**Zymomonas mobilis ZMO0877 Uncharacterized protein**

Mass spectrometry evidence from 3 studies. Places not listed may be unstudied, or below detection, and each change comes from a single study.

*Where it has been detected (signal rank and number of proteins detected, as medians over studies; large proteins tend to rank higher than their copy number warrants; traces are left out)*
cultured cells  rank 1200 of 1700 (1 study)

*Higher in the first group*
Zymomonas mobilis ZM4 cells grown in minimal medium with glucose vs Zymomonas mobilis ZM4 cells grown in rich medium with glucose; minimal vs rich medium, anaerobic, growth phase: quantified only in MMG anaerobic growth (n=3)
Zymomonas mobilis ZM4 cultures grown anaerobically; 50% hydrolysate vs minimal medium: 2.3-fold (n=3)

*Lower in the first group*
anaerobic minimal-medium cultures of Zymomonas mobilis ZM4 grown on glucose; ammonium-limited shift to N2 fixation (1 h) vs ammonium-replete control at 1 h: 1.5-fold (n=2)
anaerobic minimal-medium cultures of Zymomonas mobilis ZM4 grown on glucose; 6 h vs first sample during ammonium-limited shift to N2 fixation: 1.6-fold (n=3)